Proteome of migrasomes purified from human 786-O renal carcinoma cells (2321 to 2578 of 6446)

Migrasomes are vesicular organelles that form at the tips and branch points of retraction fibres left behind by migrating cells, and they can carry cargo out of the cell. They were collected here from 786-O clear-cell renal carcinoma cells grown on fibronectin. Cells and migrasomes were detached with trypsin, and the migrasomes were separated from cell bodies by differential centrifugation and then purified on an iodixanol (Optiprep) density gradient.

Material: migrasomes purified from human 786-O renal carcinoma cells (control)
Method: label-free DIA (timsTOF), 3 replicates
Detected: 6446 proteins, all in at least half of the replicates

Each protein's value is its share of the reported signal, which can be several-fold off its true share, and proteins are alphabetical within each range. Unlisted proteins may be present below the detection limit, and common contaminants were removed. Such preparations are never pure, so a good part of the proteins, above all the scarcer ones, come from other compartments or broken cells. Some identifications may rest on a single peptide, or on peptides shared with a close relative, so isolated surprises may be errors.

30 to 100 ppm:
Gene,Accession,Description
ABI2,Q9NYB9,Abl interactor 2
ABTB2,Q8N961,Ankyrin repeat and BTB/POZ domain-containing protein 2
ACAD11,Q709F0,Acyl-CoA dehydrogenase family member 11
ACP2,P11117,Lysosomal acid phosphatase
ACTR2,P61160,Actin-related protein 2
ADAMTS3,O15072,A disintegrin and metalloproteinase with thrombospondin motifs 3
ADRM1,Q16186,Proteasomal ubiquitin receptor ADRM1
AKAP1,Q92667,"A-kinase anchor protein 1, mitochondrial"
ALDH4A1,P30038,"Delta-1-pyrroline-5-carboxylate dehydrogenase, mitochondrial"
ALDOC,P09972,Fructose-bisphosphate aldolase C
ALG10/ALG10B,Q5BKT4,"Dol-P-Glc:Glc(2)Man(9)GlcNAc(2)-PP-Dol alpha-1,2-glucosyltransferase"
ALG3,Q92685,"Dol-P-Man:Man(5)GlcNAc(2)-PP-Dol alpha-1,3-mannosyltransferase"
ALYREF,Q86V81,THO complex subunit 4
AP1S1,P61966,AP-1 complex subunit sigma-1A
APEH,P13798,Acylamino-acid-releasing enzyme
APEX1,P27695,DNA repair nuclease/redox regulator APEX1
APLP2,Q06481,Amyloid beta precursor like protein 2
APPL1,Q9UKG1,DCC-interacting protein 13-alpha
ARAP1,Q96P48,"Arf-GAP with Rho-GAP domain, ANK repeat and PH domain-containing protein 1"
ARMC6,Q6NXE6,Armadillo repeat-containing protein 6
ASCC3,Q8N3C0,Activating signal cointegrator 1 complex subunit 3
ATP2B3,Q16720,Plasma membrane calcium-transporting ATPase 3
ATP6V1E1,P36543,V-type proton ATPase subunit E 1
ATP7A,Q04656,Copper-transporting ATPase 1
BAG6,P46379,Large proline-rich protein BAG6
BCKDHB,P21953,"2-oxoisovalerate dehydrogenase subunit beta, mitochondrial"
BCL2L12,Q9HB09,Bcl-2-like protein 12
BID,P55957,BH3-interacting domain death agonist
BIN1,O00499,Myc box-dependent-interacting protein 1
BRI3BP,Q8WY22,BRI3-binding protein
BROX,Q5VW32,BRO1 domain-containing protein BROX
C6orf89,Q6UWU4,Bombesin receptor-activated protein C6orf89
CALCOCO2,Q13137,Calcium-binding and coiled-coil domain-containing protein 2
CAPN5,O15484,Calpain-5
CASP8,Q14790,Caspase-8
CEP170B,Q9Y4F5,Centrosomal protein of 170 kDa protein B
CERS5,Q8N5B7,Ceramide synthase 5
CHMP1A,Q9HD42,Charged multivesicular body protein 1a
CHP1,Q99653,Calcineurin B homologous protein 1
CHPF2,Q9P2E5,Chondroitin sulfate glucuronyltransferase
CIP2A,Q8TCG1,Protein CIP2A
CLN6,Q9NWW5,Ceroid-lipofuscinosis neuronal protein 6
CMBL,Q96DG6,Carboxymethylenebutenolidase homolog
COL18A1,P39060,Collagen alpha-1(XVIII) chain
COLEC10,Q9Y6Z7,Collectin-10
COPE,O14579,Coatomer subunit epsilon
CSK,P41240,Tyrosine-protein kinase CSK
CYB5R1,Q9UHQ9,NADH-cytochrome b5 reductase 1
D2HGDH,Q8N465,"D-2-hydroxyglutarate dehydrogenase, mitochondrial"
DBNL,Q9UJU6,Drebrin-like protein
DCK,P27707,Deoxycytidine kinase
DDX39A,O00148,ATP-dependent RNA helicase DDX39A
DHRS4,Q9BTZ2,Dehydrogenase/reductase SDR family member 4
DIP2A,Q14689,Disco-interacting protein 2 homolog A
DNAJC7,Q99615,DnaJ homolog subfamily C member 7
DPYSL4,O14531,Dihydropyrimidinase-related protein 4
ECPAS,Q5VYK3,Proteasome adapter and scaffold protein ECM29
ECSIT,Q9BQ95,"Evolutionarily conserved signaling intermediate in Toll pathway, mitochondrial"
EFHD1,Q9BUP0,EF-hand domain-containing protein D1
EIF2AK4,Q9P2K8,eIF-2-alpha kinase GCN2
EIF4A3,P38919,Eukaryotic initiation factor 4A-III
ELAVL1,Q15717,ELAV-like protein 1
ELP1,O95163,Elongator complex protein 1
EMG1,Q92979,Ribosomal RNA small subunit methyltransferase NEP1
ENY2,Q9NPA8,Transcription and mRNA export factor ENY2
EXOC5,O00471,Exocyst complex component 5
F8,P00451,Coagulation factor VIII
FAM234A,Q9H0X4,Protein FAM234A
FARP2,O94887,"FERM, ARHGEF and pleckstrin domain-containing protein 2"
FBXO17,Q96EF6,F-box only protein 17
FEN1,P39748,Flap endonuclease 1
FRYL,O94915,Protein furry homolog-like
FTH1,P02794,Ferritin heavy chain
G3BP2,Q9UN86,Ras GTPase-activating protein-binding protein 2
GAL3ST1,Q99999,Galactosylceramide sulfotransferase
GALE,Q14376,UDP-glucose 4-epimerase
GALNT14,Q96FL9,Polypeptide N-acetylgalactosaminyltransferase 14
GBF1,Q92538,Golgi-specific brefeldin A-resistance guanine nucleotide exchange factor 1
GDE1,Q9NZC3,Glycerophosphodiester phosphodiesterase 1
GFUS,Q13630,GDP-L-fucose synthase
GIPC2,Q8TF65,PDZ domain-containing protein GIPC2
GLIPR2,Q9H4G4,Golgi-associated plant pathogenesis-related protein 1
GLO1,Q04760,Lactoylglutathione lyase
GMFB,P60983,Glia maturation factor beta
GNAI1,P63096,Guanine nucleotide-binding protein G(i) subunit alpha-1
GPR180,Q86V85,Integral membrane protein GPR180
GRK4,P32298,G protein-coupled receptor kinase 4
GSTM3,P21266,Glutathione S-transferase Mu 3
GTPBP4,Q9BZE4,GTP-binding protein 4
HAUS4,Q9H6D7,HAUS augmin-like complex subunit 4
HDHD2,Q9H0R4,Haloacid dehalogenase-like hydrolase domain-containing protein 2
HDHD3,Q9BSH5,Haloacid dehalogenase-like hydrolase domain-containing protein 3
HDHD5,Q9BXW7,Haloacid dehalogenase-like hydrolase domain-containing 5
HNRNPL,P14866,Heterogeneous nuclear ribonucleoprotein L
HPS6,Q86YV9,BLOC-2 complex member HPS6
HYCC1,Q9BYI3,Hyccin
IAH1,Q2TAA2,Isoamyl acetate-hydrolyzing esterase 1 homolog
IFIT5,Q13325,Interferon-induced protein with tetratricopeptide repeats 5
IL32,P24001,Interleukin-32
ILF3,Q12906,Interleukin enhancer-binding factor 3
KIF20B,Q96Q89,Kinesin-like protein KIF20B
KIF2C,Q99661,Kinesin-like protein KIF2C
KLC1,Q07866,Kinesin light chain 1
LAMTOR5,O43504,Ragulator complex protein LAMTOR5
LARP1,Q6PKG0,La-related protein 1
LDLR,P01130,Low-density lipoprotein receptor
LMAN2L,Q9H0V9,VIP36-like protein
LRRFIP1,Q32MZ4,Leucine-rich repeat flightless-interacting protein 1
LRWD1,Q9UFC0,Leucine-rich repeat and WD repeat-containing protein 1
MANBAL,Q9NQG1,Protein MANBAL
MAPKAP1,Q9BPZ7,Target of rapamycin complex 2 subunit MAPKAP1
MARCHF6,O60337,E3 ubiquitin-protein ligase MARCHF6
MARK2,Q7KZI7,Serine/threonine-protein kinase MARK2
MBP,P02686,Myelin basic protein
MCM4,P33991,DNA replication licensing factor MCM4
MEMO1,Q9Y316,Protein MEMO1
METAP1,P53582,Methionine aminopeptidase 1
MIPEP,Q99797,Mitochondrial intermediate peptidase
MRPL21,Q7Z2W9,Large ribosomal subunit protein bL21m
MRPS17,Q9Y2R5,Small ribosomal subunit protein uS17m
MRPS21,P82921,Small ribosomal subunit protein bS21m
MRPS6,P82932,Small ribosomal subunit protein bS6m
MSH6,P52701,DNA mismatch repair protein Msh6
MTCH1,Q9NZJ7,Mitochondrial carrier homolog 1
MTR,Q99707,Methionine synthase
MYL6B,P14649,Myosin light chain 6B
NAA50,Q9GZZ1,N-alpha-acetyltransferase 50
NAGK,Q9UJ70,N-acetyl-D-glucosamine kinase
NAGLU,P54802,Alpha-N-acetylglucosaminidase
NCBP1,Q09161,Nuclear cap-binding protein subunit 1
NCOR2,Q9Y618,Nuclear receptor corepressor 2
NDUFS7,O75251,"NADH dehydrogenase [ubiquinone] iron-sulfur protein 7, mitochondrial"
NFU1,Q9UMS0,"NFU1 iron-sulfur cluster scaffold homolog, mitochondrial"
NHS,Q6T4R5,Actin remodeling regulator NHS
NIPA2,Q8N8Q9,Magnesium transporter NIPA2
NMES1,Q9C002,Normal mucosa of esophagus-specific gene 1 protein
NNT,Q13423,"NAD(P) transhydrogenase, mitochondrial"
NOC4L,Q9BVI4,Nucleolar complex protein 4 homolog
NOP58,Q9Y2X3,Nucleolar protein 58
NRG1,Q02297,"Pro-neuregulin-1, membrane-bound isoform"
NSFL1C,Q9UNZ2,NSFL1 cofactor p47
NUDT1,P36639,Oxidized purine nucleoside triphosphate hydrolase
NUTF2,P61970,Nuclear transport factor 2
OGT,O15294,UDP-N-acetylglucosamine--peptide N-acetylglucosaminyltransferase 110 kDa subunit
OPTN,Q96CV9,Optineurin
OSMR,Q99650,Oncostatin-M-specific receptor subunit beta
PACS1,Q6VY07,Phosphofurin acidic cluster sorting protein 1
PALLD,Q8WX93,Palladin
PANK4,Q9NVE7,4'-phosphopantetheine phosphatase
PAPSS1,O43252,Bifunctional 3'-phosphoadenosine 5'-phosphosulfate synthase 1
PARP14,Q460N5,Protein mono-ADP-ribosyltransferase PARP14
PCCB,P05166,"Propionyl-CoA carboxylase beta chain, mitochondrial"
PDHX,O00330,"Pyruvate dehydrogenase protein X component, mitochondrial"
PDLIM5,Q96HC4,PDZ and LIM domain protein 5
PELP1,Q8IZL8,"Proline-, glutamic acid- and leucine-rich protein 1"
PEX3,P56589,Peroxisomal biogenesis factor 3
PIGG,Q5H8A4,"GPI ethanolamine phosphate transferase 2, catalytic subunit"
PIGU,Q9H490,GPI-anchor transamidase component PIGU
PIK3C2A,O00443,Phosphatidylinositol 4-phosphate 3-kinase C2 domain-containing subunit alpha
PISD,Q9UG56,"Phosphatidylserine decarboxylase proenzyme, mitochondrial"
PKP3,Q9Y446,Plakophilin-3
PLD1,Q13393,Phospholipase D1
PMM2,O15305,Phosphomannomutase 2
POLG,P54098,DNA polymerase subunit gamma-1
POLG2,Q9UHN1,DNA polymerase subunit gamma-2
PON2,Q15165,Serum paraoxonase/arylesterase 2
PPP2R2A,P63151,Serine/threonine-protein phosphatase 2A 55 kDa regulatory subunit B alpha isoform
PRKAB1,Q9Y478,5'-AMP-activated protein kinase subunit beta-1
PRMT5,O14744,Protein arginine N-methyltransferase 5
PSMA2,P25787,Proteasome subunit alpha type-2
PSMB5,P28074,Proteasome subunit beta type-5
PSMF1,Q92530,Proteasome inhibitor PI31 subunit
PTPA,Q15257,Serine/threonine-protein phosphatase 2A activator
PTPN11,Q06124,Tyrosine-protein phosphatase non-receptor type 11
PTPN13,Q12923,Tyrosine-protein phosphatase non-receptor type 13
PTPN14,Q15678,Tyrosine-protein phosphatase non-receptor type 14
PUF60,Q9UHX1,Poly(U)-binding-splicing factor PUF60
PXN,P49023,Paxillin
RAB23,Q9ULC3,Ras-related protein Rab-23
RAB3GAP2,Q9H2M9,Rab3 GTPase-activating protein non-catalytic subunit
RAB5B,P61020,Ras-related protein Rab-5B
RABL6,Q3YEC7,Rab-like protein 6
RARS2,Q5T160,"Probable arginine--tRNA ligase, mitochondrial"
RASA2,Q15283,Ras GTPase-activating protein 2
RASAL2,Q9UJF2,Ras GTPase-activating protein nGAP
RBX1,P62877,E3 ubiquitin-protein ligase RBX1
RETSAT,Q6NUM9,"All-trans-retinol 13,14-reductase"
RFC5,P40937,Replication factor C subunit 5
RHEB,Q15382,GTP-binding protein Rheb
RIGI,O95786,Antiviral innate immune response receptor RIG-I
ROR2,Q01974,Tyrosine-protein kinase transmembrane receptor ROR2
RPL27A,P46776,Large ribosomal subunit protein uL15
RRAGC,Q9HB90,Ras-related GTP-binding protein C
RSL1D1,O76021,Ribosomal L1 domain-containing protein 1
RUFY2,Q8WXA3,RUN and FYVE domain-containing protein 2
RUSF1,Q96GQ5,RUS family member 1
SARNP,P82979,SAP domain-containing ribonucleoprotein
SDC2,P34741,Syndecan-2
SDF2,Q99470,Stromal cell-derived factor 2
SEC22A,Q96IW7,Vesicle-trafficking protein SEC22a
SF3B3,Q15393,Splicing factor 3B subunit 3
SH3BP5,O60239,SH3 domain-binding protein 5
SIL1,Q9H173,Nucleotide exchange factor SIL1
SLC12A2,P55011,Solute carrier family 12 member 2
SLC12A6,Q9UHW9,Solute carrier family 12 member 6
SLC12A9,Q9BXP2,Solute carrier family 12 member 9
SLC19A1,P41440,Reduced folate transporter
SLC30A9,Q6PML9,"Proton-coupled zinc antiporter SLC30A9, mitochondrial"
SLC31A1,O15431,High affinity copper uptake protein 1
SLC38A2,Q96QD8,Sodium-coupled neutral amino acid symporter 2
SLC41A3,Q96GZ6,Solute carrier family 41 member 3
SLMAP,Q14BN4,Sarcolemmal membrane-associated protein
SNAP25,P60880,Synaptosomal-associated protein 25
SNX17,Q15036,Sorting nexin-17
SPATS2L,Q9NUQ6,SPATS2-like protein
SPCS3,P61009,Signal peptidase complex subunit 3
SPRYD7,Q5W111,SPRY domain-containing protein 7
SRP14,P37108,Signal recognition particle 14 kDa protein
SRP72,O76094,Signal recognition particle subunit SRP72
STEAP3,Q658P3,Metalloreductase STEAP3
STK26,Q9P289,Serine/threonine-protein kinase 26
STX7,O15400,Syntaxin-7
TAOK3,Q9H2K8,Serine/threonine-protein kinase TAO3
TAX1BP1,Q86VP1,Tax1-binding protein 1
TBCE,Q15813,Tubulin-specific chaperone E
TFG,Q92734,Protein TFG
THOP1,P52888,Thimet oligopeptidase
TIMM8B,Q9Y5J9,Mitochondrial import inner membrane translocase subunit Tim8 B
TLN2,Q9Y4G6,Talin-2
TMEM245,Q9H330,Transmembrane protein 245
TNFAIP8,O95379,Tumor necrosis factor alpha-induced protein 8
TOLLIP,Q9H0E2,Toll-interacting protein
TOP2A,P11388,DNA topoisomerase 2-alpha
TOR1AIP2,Q8NFQ8,Torsin-1A-interacting protein 2
TPCN1,Q9ULQ1,Two pore channel protein 1
TSPO,P30536,Translocator protein
TTN,Q8WZ42,Titin
UACA,Q9BZF9,Uveal autoantigen with coiled-coil domains and ankyrin repeats
UBE2M,P61081,NEDD8-conjugating enzyme Ubc12
UBE2V2,Q15819,Ubiquitin-conjugating enzyme E2 variant 2
UBE3C,Q15386,Ubiquitin-protein ligase E3C
UBR4,Q5T4S7,E3 ubiquitin-protein ligase UBR4
UBXN1,Q04323,UBX domain-containing protein 1
UCK2,Q9BZX2,Uridine-cytidine kinase 2
UMPS,P11172,Uridine 5'-monophosphate synthase
UNC45A,Q9H3U1,Protein unc-45 homolog A
UNG,P13051,Uracil-DNA glycosylase
USP47,Q96K76,Ubiquitin carboxyl-terminal hydrolase 47
VPS13A,Q96RL7,Intermembrane lipid transfer protein VPS13A
VPS26A,O75436,Vacuolar protein sorting-associated protein 26A
WASHC4,Q2M389,WASH complex subunit 4
WDR45B,Q5MNZ6,WD repeat domain phosphoinositide-interacting protein 3
WDR48,Q8TAF3,WD repeat-containing protein 48
ZC2HC1A,Q96GY0,Zinc finger C2HC domain-containing protein 1A
ZC3H15,Q8WU90,Zinc finger CCCH domain-containing protein 15
ZC3H7B,Q9UGR2,Zinc finger CCCH domain-containing protein 7B
ZFPL1,O95159,Zinc finger protein-like 1
ZFYVE27,Q5T4F4,Protrudin